ctps1 (CTP synthase 1), Danio rerio

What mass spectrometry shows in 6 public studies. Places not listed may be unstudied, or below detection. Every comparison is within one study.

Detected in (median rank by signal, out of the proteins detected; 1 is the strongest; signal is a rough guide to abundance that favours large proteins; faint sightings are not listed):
- sperm | rank 730 of 4700 (1 study)
- retina | rank 540 of 1300 (1 study)
- embryo | rank 1100 of 5700 (2 studies, 1100 to 1200)
- liver | rank 2300 of 5200 (1 study)
- larval trunk | rank 2500 of 5700 (1 study)